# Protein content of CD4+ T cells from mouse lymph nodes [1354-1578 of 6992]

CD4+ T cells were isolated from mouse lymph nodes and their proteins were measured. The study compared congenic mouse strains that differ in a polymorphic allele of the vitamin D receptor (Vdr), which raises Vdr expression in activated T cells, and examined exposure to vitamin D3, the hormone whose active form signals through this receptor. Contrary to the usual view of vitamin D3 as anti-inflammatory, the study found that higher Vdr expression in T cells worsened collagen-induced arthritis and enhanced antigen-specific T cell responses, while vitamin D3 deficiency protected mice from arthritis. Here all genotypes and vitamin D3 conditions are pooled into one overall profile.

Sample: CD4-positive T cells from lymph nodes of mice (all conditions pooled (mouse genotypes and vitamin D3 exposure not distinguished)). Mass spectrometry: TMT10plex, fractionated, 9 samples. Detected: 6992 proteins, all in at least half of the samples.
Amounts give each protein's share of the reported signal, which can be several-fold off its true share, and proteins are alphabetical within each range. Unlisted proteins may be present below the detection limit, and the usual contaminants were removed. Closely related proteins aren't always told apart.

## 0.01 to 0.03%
- Acot7
- Acot9/Acot10
- Actr1a
- Ada
- Adnp
- Adprh
- Agk
- Ak3
- Aldoc
- Ankle2
- Anxa11
- Ap1m1
- Ap2a2
- Appl1
- Arf1/Arf3
- Arf6
- Arglu1
- Arhgap1
- Atad5
- Atp1b3
- Atp2a3
- Atp6v1b2
- Atp6v1c1
- Bax
- C1qbp
- Camk2d
- Carm1
- Casp6
- Cat
- Cbr1
- Cd6
- Cdc16
- Cdkn2aip
- Cep170
- Cfdp1
- Chaf1a
- Chchd3
- Chd7
- Ciapin1
- Cmas
- Cnbp
- Cnn3
- Cnp
- Cntrl
- Cops3
- Coro7
- Cpsf6
- Cpt2
- Crip1
- Csrp1
- Ctcf
- Dbi
- Ddost
- Ddt
- Ddx54
- Dgka
- Dhx37
- Dhx38
- Dido1
- Dip2b
- Dis3l2
- Drg1
- Dtymk
- Eif1/Eif1b
- Eif4g3
- Elob
- Epb41
- Eps15l1
- Fam76b
- Filip1l
- Foxk1
- Gar1
- Gbf1
- Gigyf2
- Gimap8
- Gnl2
- Gps1
- Grb2
- Gtf2e2
- Gtf2f1
- Hexb
- Hibch
- Hmgb3
- Hmgcl
- Idh3g
- Ifi35
- Igf1r
- Ilkap
- Inpp5b
- Ipo4
- Isy1
- Iws1
- Kbtbd11
- Kif23
- Kif2a
- Kifc5b
- Kpna4
- Las1l
- Lpxn
- Manf
- Mdc1
- Mlec
- Mogs
- Morc3
- Mrps22
- Mtor
- Myo18a
- Naa10
- Ncapg2
- Ndc80
- Ndufv1
- Nek7
- Nisch
- Nmi
- Noc3l
- Nol10
- Nol6
- Nol8
- Npc2
- Nploc4
- Nsd3
- Nup188
- Ogfr
- Osbp
- Pabpn1
- Pals2
- Papola
- Parp3
- Pcbp2/Pcbp3
- Pcca
- Pdcd10
- Pelp1
- Pgp
- Plekha2
- Pnkp
- Pop1
- Ppan
- Ppif
- Ppil2
- Ppip5k2
- Ppp2r5d
- Ppp6c
- Ppp6r3
- Prim2
- Prkacb
- Prkcd
- Prkcq
- Psmb2
- Psmb3
- Psmb7
- Psme3
- Ptpa
- Pus10
- Pwp2
- Q8R3Y5 Uncharacterized protein C19orf47 homolog
- Qdpr
- Rab8a
- Rabep1
- Rabgap1
- Rac1/Rac3
- Rad23b
- Rapgef6
- Rasa1
- Rasa2
- Rbbp4
- Rbm27
- Rbm8a
- Rcc1
- Rfc5
- Rigi
- Rngtt
- Rpl27a
- Rpn2
- Rprd2
- Rps14
- Rps20
- Rps23
- Rps27
- Scaf4
- Sec13
- Selenbp1/Selenbp2
- Setd2
- Sh3bp1
- Slc16a3
- Slc25a11
- Slc2a3
- Smarce1
- Smc5
- Snrpb/Snrpn
- Snrpb2
- Snx3
- Spcs2
- Spr
- Srbd1
- Srpk1
- Srprb
- Suz12
- Tacc3
- Tbcd
- Tbk1
- Tecr
- Thyn1
- Tomm40
- Topbp1
- Tp53bp1
- Trim25
- Trmt6
- Tsnax
- Ttll12
- Txlna
- Ube2m
- Upf2
- Uqcrfs1
- Usp34
- Vapb
- Vasp
- Vcpip1
- Vps29
- Wasf2
- Wipf1
- Xab2
- Xrcc1
- Ylpm1
- Zmpste24
- Zzef1